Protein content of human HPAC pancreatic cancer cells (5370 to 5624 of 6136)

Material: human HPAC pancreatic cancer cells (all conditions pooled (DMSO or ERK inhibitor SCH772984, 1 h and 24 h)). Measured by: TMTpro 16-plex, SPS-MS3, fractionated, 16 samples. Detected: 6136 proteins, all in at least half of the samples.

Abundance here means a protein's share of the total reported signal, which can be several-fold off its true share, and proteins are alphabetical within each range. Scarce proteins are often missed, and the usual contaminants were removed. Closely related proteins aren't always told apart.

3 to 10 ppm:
Symbol	Name
ABCC5	ATP-binding cassette sub-family C member 5
ACTR3B	Actin-related protein 3B
ALG10B/ALG10	Dol-P-Glc:Glc(2)Man(9)GlcNAc(2)-PP-Dol alpha-1,2-glucosyltransferase
ANKRD54	Ankyrin repeat domain-containing protein 54
ARID4A	AT-rich interactive domain-containing protein 4A
ARL5B	ADP-ribosylation factor-like protein 5B
ATP8B1	Phospholipid-transporting ATPase IC
ATPSCKMT	ATP synthase subunit C lysine N-methyltransferase
B3GALT6	Beta-1,3-galactosyltransferase 6
B4GALT3	Beta-1,4-galactosyltransferase 3
BAD	Bcl2-associated agonist of cell death
BAP1	Ubiquitin carboxyl-terminal hydrolase BAP1
BARD1	BRCA1-associated RING domain protein 1
BEND3	BEN domain-containing protein 3
BHLHE41	Class E basic helix-loop-helix protein 41
BLOC1S3	Biogenesis of lysosome-related organelles complex 1 subunit 3
BMAL1	Basic helix-loop-helix ARNT-like protein 1
BORCS5	BLOC-1-related complex subunit 5
BPGM	Bisphosphoglycerate mutase
BRAF	Serine/threonine-protein kinase B-raf
BRCA2	Breast cancer type 2 susceptibility protein
BTD	Biotinidase
C9orf40	Uncharacterized protein C9orf40
CAMK1D	Calcium/calmodulin-dependent protein kinase type 1D
CARD19	Caspase recruitment domain-containing protein 19
CCNB2	G2/mitotic-specific cyclin-B2
CCNL1	Cyclin-L1
CD320	CD320 antigen
CDC42EP1	Cdc42 effector protein 1
CDC7	Cell division cycle 7-related protein kinase
CDK17	Cyclin-dependent kinase 17
CDKN3	Cyclin-dependent kinase inhibitor 3
CDR2	Cerebellar degeneration-related protein 2
CEP43	Centrosomal protein 43
CEP44	Centrosomal protein of 44 kDa
CHCHD1	Small ribosomal subunit protein mS37
CHML	Rab proteins geranylgeranyltransferase component A 2
CLP1	Polyribonucleotide 5'-hydroxyl-kinase Clp1
CLYBL	Citramalyl-CoA lyase, mitochondrial
CNOT6	CCR4-NOT transcription complex subunit 6
COQ8B	Atypical kinase COQ8B, mitochondrial
COX14	Cytochrome c oxidase assembly protein COX14
CPEB4	Cytoplasmic polyadenylation element-binding protein 4
CPNE7	Copine-7
CSNK1E	Casein kinase I isoform epsilon
CTDSP1	Carboxy-terminal domain RNA polymerase II polypeptide A small phosphatase 1
CUTC	Copper homeostasis protein cutC homolog
DCP1B	mRNA-decapping enzyme 1B
DEGS1	Sphingolipid delta(4)-desaturase DES1
DERL2	Derlin-2
DIP2A	Disco-interacting protein 2 homolog A
DNA2	DNA replication ATP-dependent helicase/nuclease DNA2
DNAJC25	DnaJ homolog subfamily C member 25
DNMT3A	DNA (cytosine-5)-methyltransferase 3A
DTX2	Probable E3 ubiquitin-protein ligase DTX2
DYNC2H1	Cytoplasmic dynein 2 heavy chain 1
EDEM1	ER degradation-enhancing alpha-mannosidase-like protein 1
EEIG1	Early estrogen-induced gene 1 protein
EFCAB14	EF-hand calcium-binding domain-containing protein 14
EIF5A2	Eukaryotic translation initiation factor 5A-2
ENG	Endoglin
ESRRA	Steroid hormone receptor ERR1
FAM118A	Protein FAM118A
FAM168A	Protein FAM168A
FAM76B	Protein FAM76B
FAR2	Fatty acyl-CoA reductase 2
FBXO21	F-box only protein 21
FEM1B	Protein fem-1 homolog B
FGGY	FGGY carbohydrate kinase domain-containing protein
FOSL2	Fos-related antigen 2
FOXO3	Forkhead box protein O3
FRY	Protein furry homolog
GALNT6	Polypeptide N-acetylgalactosaminyltransferase 6
GDE1	Glycerophosphodiester phosphodiesterase 1
GFER	FAD-linked sulfhydryl oxidase ALR
GGT5	Glutathione hydrolase 5 proenzyme
GMNN	Geminin
GPATCH2	G patch domain-containing protein 2
GPN1	GPN-loop GTPase 1
GTF2A2	Transcription initiation factor IIA subunit 2
HAUS8	HAUS augmin-like complex subunit 8
HDAC4	Histone deacetylase 4
HERPUD2	Homocysteine-responsive endoplasmic reticulum-resident ubiquitin-like domain member 2 protein
HOMER1	Homer protein homolog 1
ID1	DNA-binding protein inhibitor ID-1
IFT20	Intraflagellar transport protein 20 homolog
IFT22	Intraflagellar transport protein 22 homolog
IFT56	Intraflagellar transport protein 56
IGSF8	Immunoglobulin superfamily member 8
IKZF2/IKZF3/IKZF1/…	Zinc finger protein Helios
IMPA2	Inositol monophosphatase 2
ING5	Inhibitor of growth protein 5
INO80	Chromatin-remodeling ATPase INO80
INSIG2	Insulin-induced gene 2 protein
IPO13	Importin-13
IQSEC1	IQ motif and SEC7 domain-containing protein 1
KBTBD2	Kelch repeat and BTB domain-containing protein 2
KCTD18	BTB/POZ domain-containing protein KCTD18
KDM4A	Lysine-specific demethylase 4A
KIFAP3	Kinesin-associated protein 3
KLHL4	Kelch-like protein 4
KMT2D	Histone-lysine N-methyltransferase 2D
KTI12	Protein KTI12 homolog
KYAT1	Kynurenine--oxoglutarate transaminase 1
LAGE3	EKC/KEOPS complex subunit LAGE3
LCOR	Ligand-dependent corepressor
LDAF1	Lipid droplet assembly factor 1
LENG1	Leukocyte receptor cluster member 1
LEPROT	Leptin receptor gene-related protein
LHPP	Phospholysine phosphohistidine inorganic pyrophosphate phosphatase
LIG4	DNA ligase 4
LIN9	Protein lin-9 homolog
LIPE	Hormone-sensitive lipase
LMBRD2	G-protein coupled receptor-associated protein LMBRD2
LRP10	Low-density lipoprotein receptor-related protein 10
LRP11	Low-density lipoprotein receptor-related protein 11
MAPK12	Mitogen-activated protein kinase 12
MAPK9	Mitogen-activated protein kinase 9
MAPKAP1	Target of rapamycin complex 2 subunit MAPKAP1
MBD4	Methyl-CpG-binding domain protein 4
MBTPS1	Membrane-bound transcription factor site-1 protease
MCRS1	Microspherule protein 1
MED18	Mediator of RNA polymerase II transcription subunit 18
MED6	Mediator of RNA polymerase II transcription subunit 6
MEST	Mesoderm-specific transcript homolog protein
MFSD5	Molybdate-anion transporter
MID1IP1	Mid1-interacting protein 1
MRFAP1	MORF4 family-associated protein 1
MRM2	rRNA methyltransferase 2, mitochondrial
MRPS17	Small ribosomal subunit protein uS17m
MTIF3	Translation initiation factor IF-3, mitochondrial
NAA20	N-alpha-acetyltransferase 20
NBR1	Next to BRCA1 gene 1 protein
NCS1	Neuronal calcium sensor 1
NDUFA3	NADH dehydrogenase [ubiquinone] 1 alpha subcomplex subunit 3
NDUFAF1	Complex I intermediate-associated protein 30, mitochondrial
NFATC1	Nuclear factor of activated T-cells, cytoplasmic 1
NHLRC3	NHL repeat-containing protein 3
NIPA2	Magnesium transporter NIPA2
NPRL2	GATOR1 complex protein NPRL2
NR2F6	Nuclear receptor subfamily 2 group F member 6
NSMCE1	Non-structural maintenance of chromosomes element 1 homolog
NUDT6	Nucleoside diphosphate-linked moiety X motif 6
PBX1	Pre-B-cell leukemia transcription factor 1
PCSK9	Proprotein convertase subtilisin/kexin type 9
PDIK1L	Serine/threonine-protein kinase PDIK1L
PEX13	Peroxisomal membrane protein PEX13
PFKFB3	6-phosphofructo-2-kinase/fructose-2,6-bisphosphatase 3
PGK2	Phosphoglycerate kinase 2
PI4K2B	Phosphatidylinositol 4-kinase type 2-beta
PIK3CB	Phosphatidylinositol 4,5-bisphosphate 3-kinase catalytic subunit beta isoform
PIP5K1A	Phosphatidylinositol 4-phosphate 5-kinase type-1 alpha
PLD1	Phospholipase D1
PLEKHF1	Pleckstrin homology domain-containing family F member 1
PLEKHH2	Pleckstrin homology domain-containing family H member 2
PLIN4	Perilipin-4
PLPP2	Phospholipid phosphatase 2
PMEPA1	Protein TMEPAI
PMS1	PMS1 protein homolog 1
POGK	Pogo transposable element with KRAB domain
PPCDC	Phosphopantothenoylcysteine decarboxylase
PPP2R3A	Serine/threonine-protein phosphatase 2A regulatory subunit B'' subunit alpha
PRPF18	Pre-mRNA-splicing factor 18
PRRG1	Transmembrane gamma-carboxyglutamic acid protein 1
PTK6	Protein-tyrosine kinase 6
PWWP2B	PWWP domain-containing protein 2B
PXMP2	Peroxisomal membrane protein 2
RAB15	Ras-related protein Rab-15
RAB29	Ras-related protein Rab-7L1
RAB2B	Ras-related protein Rab-2B
RAB4B	Ras-related protein Rab-4B
RAD1	Cell cycle checkpoint protein RAD1
RBX1	E3 ubiquitin-protein ligase RBX1
RFX5	DNA-binding protein RFX5
RIPOR3	RIPOR family member 3
RNF167	E3 ubiquitin-protein ligase RNF167
RNF187	E3 ubiquitin-protein ligase RNF187
RNF39	RING finger protein 39
RNF7	RING-box protein 2
RPGRIP1L	Protein fantom
RPP25L	Ribonuclease P protein subunit p25-like protein
RPP38	Ribonuclease P protein subunit p38
RUNX1	Runt-related transcription factor 1
RWDD4	RWD domain-containing protein 4
SCAI	Protein SCAI
SCD5	Stearoyl-CoA desaturase 5
SCNN1A	Epithelial sodium channel subunit alpha
SCRN3	Secernin-3
SETD1A	Histone-lysine N-methyltransferase SETD1A
SGO1	Shugoshin 1
SGSM3	Small G protein signaling modulator 3
SHQ1	Protein SHQ1 homolog
SINHCAF	SIN3-HDAC complex-associated factor
SLC17A5	Sialin
SLC25A29	Mitochondrial basic amino acids transporter
SLC37A1	Glucose-6-phosphate exchanger SLC37A1
SLC9A7	Sodium/hydrogen exchanger 7
SNX15	Sorting nexin-15
SORT1	Sortilin
SPOCK1	Testican-1
SPPL2A	Signal peptide peptidase-like 2A
SS18L1	Calcium-responsive transactivator
STRA6	Receptor for retinol uptake STRA6
STXBP4	Syntaxin-binding protein 4
TAF5	Transcription initiation factor TFIID subunit 5
TAF8	Transcription initiation factor TFIID subunit 8
TATDN3	Deoxyribonuclease TATDN3
TBCK	TBC domain-containing protein kinase-like protein
TBPL1	TATA box-binding protein-like 1
TENT4B	Terminal nucleotidyltransferase 4B
TGFA	Protransforming growth factor alpha
TGFB2	Transforming growth factor beta-2 proprotein
TGFBR1	TGF-beta receptor type-1
TGFBR3	Transforming growth factor beta receptor type 3
THTPA	Thiamine-triphosphatase
TM2D3	TM2 domain-containing protein 3
TMEM154	Transmembrane protein 154
TMEM163	Transmembrane protein 163
TMEM248	Transmembrane protein 248
TMEM259	Membralin
TMEM38B	Trimeric intracellular cation channel type B
TMEM9	Proton-transporting V-type ATPase complex assembly regulator TMEM9
TMUB1	Transmembrane and ubiquitin-like domain-containing protein 1
TNFAIP3	Tumor necrosis factor alpha-induced protein 3
TPRG1L	Tumor protein p63-regulated gene 1-like protein
TRAF6	TNF receptor-associated factor 6
TRNAU1AP	tRNA selenocysteine 1-associated protein 1
TRPT1	tRNA 2'-phosphotransferase 1
TSEN2	tRNA-splicing endonuclease subunit Sen2
TSR3	18S rRNA aminocarboxypropyltransferase
TSTD1	Thiosulfate:glutathione sulfurtransferase
TXNDC15	Thioredoxin domain-containing protein 15
TYSND1	Peroxisomal leader peptide-processing protease
UBAC1	Ubiquitin-associated domain-containing protein 1
UBE2J2	Ubiquitin-conjugating enzyme E2 J2
UBL3	Ubiquitin-like protein 3
URGCP	Up-regulator of cell proliferation
USP22	Ubiquitin carboxyl-terminal hydrolase 22
VEZT	Vezatin
VPS37A	Vacuolar protein sorting-associated protein 37A
WNK2	Serine/threonine-protein kinase WNK2
WWC2	Protein WWC2
YAE1	Protein YAE1 homolog
YBEY	Endoribonuclease YbeY
YY1AP1	YY1-associated protein 1
ZCCHC3	Zinc finger CCHC domain-containing protein 3
ZDHHC6	Palmitoyltransferase ZDHHC6
ZNF106	Zinc finger protein 106
ZNF143	Zinc finger protein 143
ZNF316	Zinc finger protein 316
ZNF512	Zinc finger protein 512
ZNF672	Zinc finger protein 672
ZNF84	Zinc finger protein 84
ZXDC	Zinc finger protein ZXDC
ZYG11B	Protein zyg-11 homolog B